Title: Trypanosoma cruzi C4B63_137g41, Putative heat shock protein 70 (Hsp70) [A0A2V2VWM0]

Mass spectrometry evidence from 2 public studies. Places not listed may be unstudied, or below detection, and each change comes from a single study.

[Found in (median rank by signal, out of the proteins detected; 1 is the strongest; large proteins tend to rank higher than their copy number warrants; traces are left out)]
cultured cells (Trypanosoma cruzi with Rattus norvegicus) — rank 2 of 3100 (1 study)
cultured cells — rank 8 of 3200 (1 study)

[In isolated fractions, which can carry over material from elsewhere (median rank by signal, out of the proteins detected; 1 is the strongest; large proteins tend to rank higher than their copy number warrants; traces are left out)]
cultured cells, soluble fraction — rank 6 of 2000 (1 study)

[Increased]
amastigotes vs epimastigotes [Trypanosoma cruzi Sylvio X10 amastigotes purified from infected H9-C2 cardiomyocyte cultures vs Trypanosoma cruzi Sylvio X10 epimastigotes from axenic culture]: 1.7× (n=4)
cell-derived trypomastigotes vs epimastigotes [Trypanosoma cruzi Sylvio X10 cell culture-derived trypomastigotes from infected H9-C2 cardiomyocyte cultures vs Trypanosoma cruzi Sylvio X10 epimastigotes from axenic culture]: 1.6× (n=4)